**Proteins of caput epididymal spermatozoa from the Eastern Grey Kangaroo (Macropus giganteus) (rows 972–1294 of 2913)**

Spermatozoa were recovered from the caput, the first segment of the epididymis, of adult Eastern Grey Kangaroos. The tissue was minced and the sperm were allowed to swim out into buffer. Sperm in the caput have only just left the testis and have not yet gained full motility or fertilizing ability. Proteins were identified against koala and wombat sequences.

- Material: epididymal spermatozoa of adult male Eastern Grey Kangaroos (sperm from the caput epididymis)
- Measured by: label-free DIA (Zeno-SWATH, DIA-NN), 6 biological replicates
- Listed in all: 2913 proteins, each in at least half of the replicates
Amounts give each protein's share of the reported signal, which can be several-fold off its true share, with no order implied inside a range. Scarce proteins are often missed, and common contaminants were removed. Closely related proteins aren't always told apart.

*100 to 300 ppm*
Gene name	Protein id	Name	Organism
A0A4X2K7Y6	A0A4X2K7Y6	Ig-like domain-containing protein	Vombatus ursinus
A0A4X2KJR9	A0A4X2KJR9	Calcium-binding tyrosine phosphorylation-regulated protein	Vombatus ursinus
A2M	A0A6P5KVS0	Alpha-2-macroglobulin	Phascolarctos cinereus
AASS	A0A4X2MBF4	Alpha-aminoadipic semialdehyde synthase, mitochondrial	Vombatus ursinus
ABCA3	A0A4X2KQW7	ATP binding cassette subfamily A member 3	Vombatus ursinus
ABCB7	A0A6P5IGB8	Iron-sulfur clusters transporter ABCB7, mitochondrial	Phascolarctos cinereus
ABCD3	A0A6P5LAK5	ATP-binding cassette sub-family D member 3	Phascolarctos cinereus
ABHD10	A0A4X2L382	Palmitoyl-protein thioesterase ABHD10, mitochondrial	Vombatus ursinus
ACAA1	A0A4X2LKY3	Acetyl-CoA acyltransferase 1	Vombatus ursinus
ACAD10	A0A6P5IUC6	LOW QUALITY PROTEIN: acyl-CoA dehydrogenase family member 10	Phascolarctos cinereus
ACADSB	A0A6P5ICA5	Short/branched chain specific acyl-CoA dehydrogenase, mitochondrial	Phascolarctos cinereus
ACO1	A0A4X2KFI2	Cytoplasmic aconitate hydratase	Vombatus ursinus
ACSL3	A0A6P5LLN7	long-chain-fatty-acid--CoA ligase	Phascolarctos cinereus
ACSS3	A0A6P5L0E9	Acyl-CoA synthetase short-chain family member 3, mitochondrial	Phascolarctos cinereus
ACTN1	A0A4X2M2Q4	Actinin alpha 1	Vombatus ursinus
ACTR1A	A0A4X2JR41	Beta-centractin	Vombatus ursinus
ADK	A0A4X2KZZ5	Adenosine kinase	Vombatus ursinus
AFG3L2	A0A6P5K9E7	AFG3-like protein 2 isoform X1	Phascolarctos cinereus
AGPAT5	A0A4X2KMC9	1-acylglycerol-3-phosphate O-acyltransferase 5	Vombatus ursinus
AKR7L	A0A4X2K763	Aldo-keto reductase family 7 like/pseudo	Vombatus ursinus
ALAD	A0A4X2LBX1	Delta-aminolevulinic acid dehydratase	Vombatus ursinus
ANKFY1	A0A6P5IN82	Rabankyrin-5 isoform X1	Phascolarctos cinereus
ANP32A	A0A6P5JYU9	Acidic leucine-rich nuclear phosphoprotein 32 family member	Phascolarctos cinereus
AP2A1	A0A4X2LB73	AP-2 complex subunit alpha	Vombatus ursinus
AP2B1	A0A6P5LSW6	AP complex subunit beta	Phascolarctos cinereus
AP2S1	A0A6P5JL87	AP-2 complex subunit sigma	Phascolarctos cinereus
APEH	A0A4X2LPM2	Acylamino-acid-releasing enzyme	Vombatus ursinus
ARPC5	A0A4X2KVI3	Actin-related protein 2/3 complex subunit 5	Vombatus ursinus
ATP2B4	A0A6P5LK40	Plasma membrane calcium-transporting ATPase 1	Phascolarctos cinereus
ATP6V0A1	A0A4X2M3F2	V-type proton ATPase subunit a	Vombatus ursinus
ATP6V0D1	A0A4X2M3N2	V-type proton ATPase subunit	Vombatus ursinus
ATPAF2	A0A4X2KN06	ATP synthase mitochondrial F1 complex assembly factor 2	Vombatus ursinus
B4GALT1	A0A4X2KRG2	N-acetyllactosamine synthase	Vombatus ursinus
BAG5	A0A4X2KAT9	BAG family molecular chaperone regulator 5	Vombatus ursinus
BCAT2	A0A6P5LS90	Branched-chain-amino-acid aminotransferase	Phascolarctos cinereus
BCKDHA	A0A6P5JIP2	2-oxoisovalerate dehydrogenase subunit alpha	Phascolarctos cinereus
BCKDHB	A0A4X2K2R9	2-oxoisovalerate dehydrogenase subunit beta, mitochondrial	Vombatus ursinus
BLMH	A0A6P5ICL3	Bleomycin hydrolase	Phascolarctos cinereus
CAD	A0A6P5K2Z5	Multifunctional protein CAD	Phascolarctos cinereus
CAPZA1	A0A6P5LHC2	F-actin-capping protein subunit alpha	Phascolarctos cinereus
CBR4	A0A4X2KIE1	3-oxoacyl-[acyl-carrier-protein] reductase	Vombatus ursinus
CBS	A0A6P5JEL4	Cystathionine beta-synthase	Phascolarctos cinereus
CD2AP	A0A4X2JZI6	CD2-associated protein	Vombatus ursinus
CD2AP	A0A6P5L1S4	CD2-associated protein	Phascolarctos cinereus
CD47	A0A4X2L8I7	Leukocyte surface antigen CD47	Vombatus ursinus
CD81	A0A4X2L3N5	Tetraspanin	Vombatus ursinus
CDC37	A0A4X2M8T9	Hsp90 co-chaperone Cdc37	Vombatus ursinus
CFB	A0A4X2K4E2	Complement factor B	Vombatus ursinus
CHMP1A	A0A4X2M021	Charged multivesicular body protein 1A	Vombatus ursinus
CIMAP1B	A0A4X2KCU9	Ciliary microtubule associated protein 1B	Vombatus ursinus
CIRBP	A0A6P5M1H2	Cold-inducible RNA-binding protein	Phascolarctos cinereus
CKAP4	A0A6P5JZ36	Cytoskeleton-associated protein 4	Phascolarctos cinereus
CKB	A0A4X2KAP9	Creatine kinase B-type	Vombatus ursinus
CLMN	A0A4X2KHI4	Calmin	Vombatus ursinus
CNPY2	A0A6P5KJB8	Protein canopy homolog 2	Phascolarctos cinereus
COG6	A0A6P5IX67	Conserved oligomeric Golgi complex subunit 6	Phascolarctos cinereus
COPS4	A0A4X2KVC2	COP9 signalosome complex subunit 4	Vombatus ursinus
COPS7B	A0A4X2LZQ9	COP9 signalosome subunit 7B	Vombatus ursinus
CORO1A	A0A4X2KGS3	Coronin	Vombatus ursinus
CPT1A	A0A4X2M377	carnitine O-palmitoyltransferase	Vombatus ursinus
CPT2	A0A6P5KD67	Carnitine O-palmitoyltransferase 2, mitochondrial	Phascolarctos cinereus
CRABP1	A0A6P5JBL9	Cellular retinoic acid-binding protein 1	Phascolarctos cinereus
CROT	A0A4X2M198	Peroxisomal carnitine O-octanoyltransferase	Vombatus ursinus
CSE1L	A0A4X2JU98	Exportin-2	Vombatus ursinus
CSNK1A1	A0A6P5ID55	Casein kinase I isoform alpha	Phascolarctos cinereus
CUBN	A0A6P5IN39	Cubilin	Phascolarctos cinereus
CUL4A	A0A6P5II46	Cullin-4A	Phascolarctos cinereus
CUTC	A0A4X2L9J1	Copper homeostasis protein cutC homolog	Vombatus ursinus
DCUN1D1	A0A4X2KT49	DCN1-like protein	Vombatus ursinus
DENR	A0A4X2JVG8	Density-regulated protein	Vombatus ursinus
DHTKD1	A0A6P5LBN3	2-oxoadipate dehydrogenase complex component E1	Phascolarctos cinereus
DNAH17	A0A4X2KN39	Dynein axonemal heavy chain 17	Vombatus ursinus
DNAH7	A0A6P5KVD3	Dynein axonemal heavy chain 7	Phascolarctos cinereus
DNAJA2	A0A4X2KX88	DnaJ homolog subfamily A member 2	Vombatus ursinus
DNAJA4	A0A6P5JKF0	DnaJ homolog subfamily A member 4 isoform X2	Phascolarctos cinereus
DNAJB6	A0A6P5M3W4	DnaJ homolog subfamily B member 6 isoform X1	Phascolarctos cinereus
DNAJC15	A0A6P5J237	DnaJ homolog subfamily C member 15	Phascolarctos cinereus
DNM1L	A0A4X2K123	Dynamin-1-like protein	Vombatus ursinus
DPM1	A0A4X2LHW2	Dolichol-phosphate mannosyltransferase subunit 1	Vombatus ursinus
DPYSL3	A0A4X2KG18	Dihydropyrimidinase like 3	Vombatus ursinus
DYNLRB2	A0A4X2JV84	Dynein light chain roadblock	Vombatus ursinus
ECH1	A0A6P5JIG6	Delta(3,5)-Delta(2,4)-dienoyl-CoA isomerase, mitochondrial	Phascolarctos cinereus
ECHDC1	A0A6P5KDK2	Ethylmalonyl-CoA decarboxylase	Phascolarctos cinereus
ECHDC1	A0A4X2M9M6	Ethylmalonyl-CoA decarboxylase	Vombatus ursinus
ECHDC2	A0A6P5KD60	Enoyl-CoA hydratase domain-containing protein 2, mitochondrial	Phascolarctos cinereus
EFCAB5	A0A6P5IAH3	LOW QUALITY PROTEIN: EF-hand calcium-binding domain-containing protein 5	Phascolarctos cinereus
EFHC1	A0A4X2L6K5	EF-hand domain containing 1	Vombatus ursinus
EIF2A	A0A6P5JWP8	Eukaryotic translation initiation factor 2A	Phascolarctos cinereus
EIF2S3	A0A6P5KIQ9	protein-synthesizing GTPase	Phascolarctos cinereus
EIF3E	A0A6P5IUS4	Eukaryotic translation initiation factor 3 subunit E	Phascolarctos cinereus
EIF3I	A0A6P5K1V2	Eukaryotic translation initiation factor 3 subunit I	Phascolarctos cinereus
EIF3L	A0A4X2JYD4	Eukaryotic translation initiation factor 3 subunit L	Vombatus ursinus
EIF4A1	A0A4X2JWB0	RNA helicase	Vombatus ursinus
EIF4E	A0A4X2JYB4	Eukaryotic translation initiation factor 4E	Vombatus ursinus
EIF5A	A0A6P5IJ68	Eukaryotic translation initiation factor 5A	Phascolarctos cinereus
EIF6	A0A4X2LUW8	Eukaryotic translation initiation factor 6	Vombatus ursinus
EMC7	A0A4X2KSX6	Endoplasmic reticulum membrane protein complex subunit 7	Vombatus ursinus
EMC8	A0A4X2LQ18	ER membrane protein complex subunit 8	Vombatus ursinus
EPHX1	A0A6P5JVW1	Epoxide hydrolase	Phascolarctos cinereus
ESD	A0A6P5KW18	S-formylglutathione hydrolase	Phascolarctos cinereus
ETFDH	A0A4X2L2T8	Electron transfer flavoprotein-ubiquinone oxidoreductase	Vombatus ursinus
FAM120A	A0A4X2KZD9	Family with sequence similarity 120 member A	Vombatus ursinus
FECH	A0A4X2K3M7	Ferrochelatase	Vombatus ursinus
FLOT2	A0A6P5I993	Flotillin	Phascolarctos cinereus
FSIP2	A0A6P5ITH1	Fibrous sheath-interacting protein 2 isoform X1	Phascolarctos cinereus
FUNDC2	A0A4X2LV02	FUN14 domain-containing protein 2	Vombatus ursinus
GALNT16	A0A6P5LPX7	Polypeptide N-acetylgalactosaminyltransferase	Phascolarctos cinereus
GALNT7	A0A6P5L9Q7	Polypeptide N-acetylgalactosaminyltransferase	Phascolarctos cinereus
GDA	A0A4X2KIB7	Guanine deaminase	Vombatus ursinus
GDI2	A0A6P5J7H3	Rab GDP dissociation inhibitor	Phascolarctos cinereus
GK5	A0A4X2KUY5	Glycerol kinase 5	Vombatus ursinus
GLA	A0A4X2K0R6	Alpha-galactosidase	Vombatus ursinus
GLCE	A0A4X2LIK6	heparosan-N-sulfate-glucuronate 5-epimerase	Vombatus ursinus
GLO1	A0A4X2LKW3	Lactoylglutathione lyase	Vombatus ursinus
GLOD4	A0A4X2KPL0	Glyoxalase domain-containing protein 4	Vombatus ursinus
GLRX3	A0A4X2KXL9	Glutaredoxin-3	Vombatus ursinus
GMPPB	A0A6P5LDQ7	Mannose-1-phosphate guanylyltransferase catalytic subunit beta	Phascolarctos cinereus
GNB1	A0A4X2MBJ1	G protein subunit beta 1	Vombatus ursinus
GNG12	A0A6P5KV84	Guanine nucleotide-binding protein subunit gamma	Phascolarctos cinereus
GNPAT	A0A4X2L6N2	Dihydroxyacetone phosphate acyltransferase	Vombatus ursinus
GPT2	A0A4X2L3W6	alanine transaminase	Vombatus ursinus
GRPEL1	A0A6P5KSZ1	GrpE protein homolog	Phascolarctos cinereus
GSS	A0A6P5LCH1	Glutathione synthetase	Phascolarctos cinereus
GYG1	A0A4X2KPP8	glycogenin glucosyltransferase	Vombatus ursinus
HACL1	A0A6P5KBN3	2-hydroxyacyl-CoA lyase 1	Phascolarctos cinereus
HADHA	A0A4X2JU39	Trifunctional enzyme subunit alpha, mitochondrial	Vombatus ursinus
HDHD5	A0A4X2M4S2	Haloacid dehalogenase-like hydrolase domain-containing 5	Vombatus ursinus
HINT1	A0A6P5JEU9	Histidine triad nucleotide-binding protein 1	Phascolarctos cinereus
HMGB1	A0A6P5L3D1	High mobility group protein B1	Phascolarctos cinereus
HNRNPAB	A0A4X2JM21	Heterogeneous nuclear ribonucleoprotein A/B	Vombatus ursinus
HPRT1	A0A6P5ITI4	Hypoxanthine-guanine phosphoribosyltransferase	Phascolarctos cinereus
HSPBP1	A0A4X2JXQ4	Hsp70-binding protein 1	Vombatus ursinus
HSPH1	A0A6P5L4X4	Heat shock protein 105 kDa	Phascolarctos cinereus
HYI	A0A6P5IUI3	Putative hydroxypyruvate isomerase	Phascolarctos cinereus
IDE	A0A4X2LT52	Insulin-degrading enzyme	Vombatus ursinus
INTS3	A0A6P5KRC6	Integrator complex subunit 3 isoform X1	Phascolarctos cinereus
IPO4	A0A6P5IPE7	Importin-4	Phascolarctos cinereus
IQGAP2	A0A4X2LIP7	IQ motif containing GTPase activating protein 2	Vombatus ursinus
IST1	A0A4X2LXG4	IST1 homolog	Vombatus ursinus
KHSRP	A0A6P5J165	Far upstream element-binding protein 2	Phascolarctos cinereus
KYAT1	A0A6P5IJ89	Kynurenine--oxoglutarate transaminase 1	Phascolarctos cinereus
LCMT1	A0A4X2LJX2	Leucine carboxyl methyltransferase 1	Vombatus ursinus
LEMD2	A0A6P5LEH0	LEM domain-containing protein 2	Phascolarctos cinereus
LMAN2L	A0A4X2K4E9	Lectin, mannose binding 2 like	Vombatus ursinus
LMBRD2	A0A6P5KZU3	LMBR1 domain-containing protein 2 isoform X1	Phascolarctos cinereus
LMF2	A0A4X2K4W0	Lipase maturation factor	Vombatus ursinus
LMNA	A0A4X2L5D7	Prelamin-A/C	Vombatus ursinus
LMNB2	A0A6P5M459	Lamin-B2	Phascolarctos cinereus
LOC110192456	A0A6P5IKK8	RNA helicase	Phascolarctos cinereus
LOC110192822	A0A6P5IMJ6	Heterogeneous nuclear ribonucleoprotein H isoform X1	Phascolarctos cinereus
LOC110193025	A0A6P5IGF6	Charged multivesicular body protein 1b-2	Phascolarctos cinereus
LOC110197677	A0A6P5J890	Complement factor H-like isoform X1	Phascolarctos cinereus
LOC110197722	A0A6P5J274	Transmembrane 9 superfamily member	Phascolarctos cinereus
LOC110198238	A0A6P5J159	SUN domain-containing protein 3	Phascolarctos cinereus
LOC110198382	A0A6P5J1N5	Cytochrome c oxidase assembly factor 3	Phascolarctos cinereus
LOC110198414	A0A6P5JB64	Signal transducer and activator of transcription	Phascolarctos cinereus
LOC110198459	A0A6P5J505	Alpha-N-acetylglucosaminidase	Phascolarctos cinereus
LOC110203115	A0A6P5JVT1	Sodium/potassium-transporting ATPase subunit alpha	Phascolarctos cinereus
LOC110203692	A0A6P5JWR9	Prostaglandin-E(2) 9-reductase-like isoform X1	Phascolarctos cinereus
LOC110204947	A0A6P5JX10	Histone H1x	Phascolarctos cinereus
LOC110208551	A0A6P5KBW6	Sugar phosphate phosphatase	Phascolarctos cinereus
LOC110211154	A0A6P5KJY7	Uncharacterized protein LOC110211154 isoform X1	Phascolarctos cinereus
LOC110212068	A0A6P5KPJ9	Uncharacterized protein LOC110212068 isoform X1	Phascolarctos cinereus
LOC110214881	A0A6P5L1P9	Carbonyl reductase (NADPH)	Phascolarctos cinereus
LOC110214904	A0A6P5L0E5	Radial spoke head 1 homolog	Phascolarctos cinereus
LOC110215189	A0A6P5L1D9	Septin-2	Phascolarctos cinereus
LOC110217777	A0A6P5LH34	Mitochondrial adenyl nucleotide antiporter SLC25A24	Phascolarctos cinereus
LOC110218358	A0A6P5LF04	Uncharacterized protein LOC110218358 isoform X1	Phascolarctos cinereus
LOC110220573	A0A6P5LPJ0	DnaJ homolog subfamily A member 1	Phascolarctos cinereus
LOC110220651	A0A6P5LW57	Uncharacterized protein LOC110220651	Phascolarctos cinereus
LOC110222708	A0A6P5M4S6	Small ribosomal subunit protein uS12	Phascolarctos cinereus
LOC110222819	A0A6P5M631	Hsp70-interacting protein N-terminal domain-containing protein	Phascolarctos cinereus
LOC110223043	A0A6P5LZW1	Malignant T-cell-amplified sequence	Phascolarctos cinereus
LOC114024242	A0A4X2L027	Acyl-CoA dehydrogenase family member 9	Vombatus ursinus
LOC114025146	A0A4X2KQZ6	Choline/carnitine acyltransferase domain-containing protein	Vombatus ursinus
LOC114030003	A0A4X2KZU8	Synaptojanin-2-binding protein	Vombatus ursinus
LOC114030066	A0A4X2LH25	Acyl-coenzyme A thioesterase 1-like	Vombatus ursinus
LOC114031700	A0A4X2KKH1	Tetratricopeptide repeat domain 39C	Vombatus ursinus
LOC114038901	A0A4X2KCV2	Polypeptide N-acetylgalactosaminyltransferase	Vombatus ursinus
LOC114039109	A0A4X2LEX6	Mitochondrial adenyl nucleotide antiporter SLC25A24	Vombatus ursinus
LOC114040459	A0A4X2LVS3	Iron-sulfur cluster assembly factor IBA57, mitochondrial	Vombatus ursinus
LOC114043332	A0A4X2K716	sn-1-specific diacylglycerol lipase ABHD11	Vombatus ursinus
LOC114043431	A0A4X2LCK5	EF-hand domain-containing protein	Vombatus ursinus
LOC114047072	A0A4X2K422	peptidylprolyl isomerase	Vombatus ursinus
LOC114049649	A0A4X2KVC4	Bifunctional glutamate/proline--tRNA ligase	Vombatus ursinus
LOC114050174	A0A4X2LBB5	Epoxide hydrolase	Vombatus ursinus
LOC114050467	A0A4X2LQC7	Glycerol-3-phosphate dehydrogenase [NAD(+)]	Vombatus ursinus
LOC114050550	A0A4X2LRI5	Protein O-linked-mannose beta-1,4-N-acetylglucosaminyltransferase 2	Vombatus ursinus
LOC114052001	A0A4X2LF17	ABC transporter domain-containing protein	Vombatus ursinus
LRBA	A0A4X2KZ57	Lipopolysaccharide-responsive and beige-like anchor protein	Vombatus ursinus
LRP2	A0A6P5KQM9	Low-density lipoprotein receptor-related protein 2	Phascolarctos cinereus
LRPAP1	A0A6P5KQ51	Alpha-2-macroglobulin receptor-associated protein	Phascolarctos cinereus
LRPPRC	A0A4X2L9F6	Leucine-rich PPR motif-containing protein, mitochondrial	Vombatus ursinus
LYPLA1	A0A6P5LWH2	Acyl-protein thioesterase 1	Phascolarctos cinereus
MAGT1	A0A4X2KDJ1	Dolichyl-diphosphooligosaccharide--protein glycosyltransferase subunit MAGT1	Vombatus ursinus
MAN2B2	A0A6P5KQ06	Alpha-mannosidase	Phascolarctos cinereus
MAPK1	A0A4X2M571	Mitogen-activated protein kinase	Vombatus ursinus
MAPK3	A0A4X2KGZ8	Mitogen-activated protein kinase	Vombatus ursinus
MCCC1	A0A4X2L1D3	Methylcrotonoyl-CoA carboxylase subunit alpha, mitochondrial	Vombatus ursinus
MCFD2	A0A4X2L5K1	Multiple coagulation factor deficiency 2, ER cargo receptor complex subunit	Vombatus ursinus
METTL7A	A0A6P5IIC6	Methyltransferase-like protein 7A	Phascolarctos cinereus
MFF	A0A4X2KJM3	Mitochondrial fission factor	Vombatus ursinus
MPST	A0A6P5JZC6	Sulfurtransferase	Phascolarctos cinereus
MRPS36	A0A6P5LF19	28S ribosomal protein S36, mitochondrial isoform X1	Phascolarctos cinereus
MT-ND1	O78708	NADH-ubiquinone oxidoreductase chain 1	Vombatus ursinus
MTAP	A0A4X2KFD7	S-methyl-5'-thioadenosine phosphorylase	Vombatus ursinus
MTHFD1L	A0A6P5KCG6	Monofunctional C1-tetrahydrofolate synthase, mitochondrial	Phascolarctos cinereus
MTPN	A0A4X2L7M6	Myotrophin	Vombatus ursinus
MUT	A0A6P5KY56	Methylmalonyl-CoA mutase, mitochondrial	Phascolarctos cinereus
MVP	A0A4X2KJ15	Major vault protein	Vombatus ursinus
NAE1	A0A6P5KHJ1	NEDD8-activating enzyme E1 regulatory subunit	Phascolarctos cinereus
NAGA	A0A4X2JUF5	Alpha-galactosidase	Vombatus ursinus
NAP1L1	A0A6P5IQX3	Nucleosome assembly protein 1-like 1 isoform X1	Phascolarctos cinereus
NARS1	A0A4X2K641	Asparagine--tRNA ligase, cytoplasmic	Vombatus ursinus
NDUFA4	A0A4X2LS44	Cytochrome c oxidase subunit NDUFA4	Vombatus ursinus
NDUFA5	A0A4X2M4I2	NADH dehydrogenase [ubiquinone] 1 alpha subcomplex subunit 5	Vombatus ursinus
NFU1	A0A4X2L3P9	NFU1 iron-sulfur cluster scaffold homolog, mitochondrial	Vombatus ursinus
NIPSNAP1	A0A4X2KW63	Nipsnap homolog 1	Vombatus ursinus
NIT2	A0A6P5LC48	Omega-amidase NIT2	Phascolarctos cinereus
NME1	A0A4X2L8X3	Nucleoside diphosphate kinase	Vombatus ursinus
NME3	A0A4X2KYB6	Nucleoside diphosphate kinase	Vombatus ursinus
NME5	A0A4X2KNL1	Nucleoside diphosphate kinase homolog 5	Vombatus ursinus
NME8	A0A6P5IMJ5	Thioredoxin domain-containing protein 3 isoform X1	Phascolarctos cinereus
NMNAT1	A0A6P5J6R6	Nicotinamide-nucleotide adenylyltransferase	Phascolarctos cinereus
NNT	A0A4X2JMY6	NAD(P) transhydrogenase, mitochondrial	Vombatus ursinus
NUCB1	A0A6P5LLT2	Nucleobindin-1	Phascolarctos cinereus
NUDT12	A0A4X2K6D7	NAD-capped RNA hydrolase NUDT12	Vombatus ursinus
NUP37	A0A4X2M4V5	Nucleoporin Nup37	Vombatus ursinus
NUTF2	A0A4X2M2Z3	Nuclear transport factor 2	Vombatus ursinus
OPA1	A0A6P5IPD4	Dynamin-like GTPase OPA1, mitochondrial	Phascolarctos cinereus
OTUB1	A0A4X2KCD5	Ubiquitin thioesterase	Vombatus ursinus
PAFAH1B3	A0A4X2KKT9	Platelet-activating factor acetylhydrolase IB subunit alpha1	Vombatus ursinus
PDCD6	A0A4X2M3H0	Programmed cell death protein 6	Vombatus ursinus
PEX14	A0A4X2MAK6	Peroxisomal membrane protein PEX14	Vombatus ursinus
PFDN2	A0A4X2LN58	Prefoldin subunit 2	Vombatus ursinus
PGAM2	A0A4X2KQ48	Phosphoglycerate mutase	Vombatus ursinus
PGLS	A0A4X2MD97	6-phosphogluconolactonase	Vombatus ursinus
PGM3	A0A4X2K4B3	Phosphoacetylglucosamine mutase	Vombatus ursinus
PHPT1	A0A4X2KEA7	14 kDa phosphohistidine phosphatase	Vombatus ursinus
PITPNB	A0A4X2KU35	Phosphatidylinositol transfer protein beta isoform	Vombatus ursinus
PITRM1	A0A6P5KNT2	Presequence protease, mitochondrial	Phascolarctos cinereus
PM20D1	A0A6P5LKD6	N-fatty-acyl-amino acid synthase/hydrolase PM20D1	Phascolarctos cinereus
PM20D2	A0A6P5I9X7	Xaa-Arg dipeptidase	Phascolarctos cinereus
PNPLA8	A0A4X2KRX4	Patatin like phospholipase domain containing 8	Vombatus ursinus
PPA2	A0A4X2JX29	inorganic diphosphatase	Vombatus ursinus
PPP1CA	A0A4X2M3Q8	Serine/threonine-protein phosphatase	Vombatus ursinus
PPP1R7	A0A6P5KJP9	Protein phosphatase 1 regulatory subunit 7	Phascolarctos cinereus
PPP2CA	A0A4X2KJZ2	Serine/threonine-protein phosphatase	Vombatus ursinus
PREB	A0A4X2LT64	Prolactin regulatory element-binding protein	Vombatus ursinus
PRMT1	A0A4X2LA47	type I protein arginine methyltransferase	Vombatus ursinus
PRRC1	A0A4X2K8A7	Protein PRRC1	Vombatus ursinus
PSIP1	A0A4X2K8G2	PC4 and SFRS1-interacting protein	Vombatus ursinus
PSMC3	A0A6P5MAG9	26S proteasome regulatory subunit 6A	Phascolarctos cinereus
PSMC4	A0A4X2M2U7	26S proteasome regulatory subunit 6B	Vombatus ursinus
PSMD12	A0A4X2LCL8	26S proteasome non-ATPase regulatory subunit 12	Vombatus ursinus
PSME2	A0A4X2M042	Proteasome activator complex subunit 2	Vombatus ursinus
PTTG1IP	A0A4X2MCU4	PTTG1 interacting protein	Vombatus ursinus
PURA	A0A4X2KQY4	Purine rich element binding protein A	Vombatus ursinus
PYGL	A0A6P5KMT6	Alpha-1,4 glucan phosphorylase	Phascolarctos cinereus
QDPR	A0A6P5KUD0	Dihydropteridine reductase	Phascolarctos cinereus
RAB10	A0A4X2JNH9	small monomeric GTPase	Vombatus ursinus
RAB1B	A0A4X2JNZ0	small monomeric GTPase	Vombatus ursinus
RAB5C	A0A4X2LTB4	small monomeric GTPase	Vombatus ursinus
RABGGTA	A0A4X2M8K6	Geranylgeranyl transferase type-2 subunit alpha	Vombatus ursinus
RBX1	A0A4X2JSV6	E3 ubiquitin-protein ligase RBX1	Vombatus ursinus
RENBP	A0A6P5JFA5	N-acylglucosamine 2-epimerase	Phascolarctos cinereus
RER1	A0A6P5JK17	Protein RER1	Phascolarctos cinereus
RHOB	A0A4X2MBG6	Ras homolog family member B	Vombatus ursinus
RNF121	A0A4X2LUF1	Ring finger protein 121	Vombatus ursinus
RPL24	A0A6P5LFN4	Large ribosomal subunit protein eL24	Phascolarctos cinereus
RPL28	A0A6P5LUD7	Large ribosomal subunit protein eL28	Phascolarctos cinereus
RPL9	A0A6P5KSX0	Large ribosomal subunit protein uL6	Phascolarctos cinereus
RPN2	A0A6P5KND5	Dolichyl-diphosphooligosaccharide--protein glycosyltransferase subunit 2	Phascolarctos cinereus
RPS21	A0A6P5JUS0	40S ribosomal protein S21	Phascolarctos cinereus
RPS5	A0A4X2KW84	Small ribosomal subunit protein uS7	Vombatus ursinus
RRAS	A0A4X2L7Z5	RAS related	Vombatus ursinus
RSPH3	A0A6P5KA92	Radial spoke head protein 3 homolog isoform X1	Phascolarctos cinereus
RSPH6A	A0A6P5JQ22	Radial spoke head protein 6 homolog A isoform X1	Phascolarctos cinereus
RSU1	A0A6P5IUA5	Ras suppressor protein 1	Phascolarctos cinereus
RUVBL2	A0A6P5LS05	RuvB-like helicase	Phascolarctos cinereus
S100A4	A0A6P5KS34	Protein S100	Phascolarctos cinereus
SACM1L	A0A4X2M597	Phosphatidylinositol-3-phosphatase SAC1	Vombatus ursinus
SEC22B	A0A4X2KK27	Vesicle-trafficking protein SEC22b	Vombatus ursinus
SEC23B	A0A4X2KFW0	Protein transport protein SEC23	Vombatus ursinus
SEC23IP	A0A4X2LD40	SEC23-interacting protein	Vombatus ursinus
SH3GLB1	A0A4X2LWU8	Endophilin-B1	Vombatus ursinus
SLC4A1	A0A6P5L5B7	Anion exchange protein	Phascolarctos cinereus
SNRPD2	A0A6P5JVF8	Small nuclear ribonucleoprotein Sm D2	Phascolarctos cinereus
SNX5	A0A4X2K951	Sorting nexin	Vombatus ursinus
SPACA9	A0A4X2KV11	Sperm acrosome associated 9	Vombatus ursinus
SPAG6	A0A4X2LXW8	Sperm-associated antigen 6	Vombatus ursinus
SPATA19	A0A4X2LW40	Spermatosis associated 19	Vombatus ursinus
SPMIP5	A0A4X2M8X4	Sperm-associated microtubule inner protein 5 domain-containing protein	Vombatus ursinus
SPTBN1	A0A4X2L2E9	Spectrin beta chain	Vombatus ursinus
SRP72	A0A6P5JIK1	Signal recognition particle subunit SRP72	Phascolarctos cinereus
SRSF6	A0A4X2LNN9	Serine and arginine rich splicing factor 6	Vombatus ursinus
STARD10	A0A4X2LF01	START domain-containing protein 10	Vombatus ursinus
STOML2	A0A4X2LL34	Stomatin-like protein 2, mitochondrial	Vombatus ursinus
TAMM41	A0A4X2KXQ2	Phosphatidate cytidylyltransferase, mitochondrial	Vombatus ursinus
TARS	A0A6P5KYI3	threonine--tRNA ligase	Phascolarctos cinereus
TEKT1	A0A6P5IDW3	Tektin	Phascolarctos cinereus
THNSL1	A0A6P5JRE1	Threonine synthase-like 1 isoform X2	Phascolarctos cinereus
TIMM13	A0A4X2L751	Mitochondrial import inner membrane translocase subunit	Vombatus ursinus
TIMM44	A0A6P5JHT0	Mitochondrial import inner membrane translocase subunit TIM44	Phascolarctos cinereus
TIMM50	A0A4X2M2S8	Mitochondrial import inner membrane translocase subunit TIM50	Vombatus ursinus
TMEM209	A0A4X2K416	Transmembrane protein 209	Vombatus ursinus
TOMM40	A0A4X2JMM9	Uncharacterized protein	Vombatus ursinus
TPD52L1	A0A4X2LXK0	TPD52 like 1	Vombatus ursinus
TPM3	A0A6P5KNS1	Tropomyosin alpha-3 chain isoform X3	Phascolarctos cinereus
TPT1	A0A6P5J7S3	Translationally-controlled tumor protein	Phascolarctos cinereus
TXNDC17	A0A4X2MEX2	Thioredoxin domain-containing protein 17	Vombatus ursinus
UBE2V1	A0A4X2LL40	Ubiquitin conjugating enzyme E2 V1	Vombatus ursinus
UCHL1	A0A6P5KPM0	Ubiquitin carboxyl-terminal hydrolase	Phascolarctos cinereus
UFC1	A0A4X2LUT4	Ubiquitin-fold modifier-conjugating enzyme 1	Vombatus ursinus
VAPA	A0A6P5K8C8	Vesicle-associated membrane protein-associated protein A	Phascolarctos cinereus
VARS1	A0A4X2K335	Valine--tRNA ligase	Vombatus ursinus
VAT1	A0A4X2LVP6	Synaptic vesicle membrane protein VAT-1 homolog	Vombatus ursinus
VAT1L	A0A6P5INR7	Synaptic vesicle membrane protein VAT-1 homolog-like	Phascolarctos cinereus
VPS35	A0A4X2KWZ9	Vacuolar protein sorting-associated protein 35	Vombatus ursinus
VTA1	A0A4X2JV95	Vacuolar protein sorting-associated protein VTA1 homolog	Vombatus ursinus
XDH	A0A4X2LYD6	Xanthine dehydrogenase/oxidase	Vombatus ursinus
XPNPEP3	A0A6P5JZM4	Xaa-Pro aminopeptidase 3	Phascolarctos cinereus
YKT6	A0A4X2JUB3	Synaptobrevin homolog YKT6	Vombatus ursinus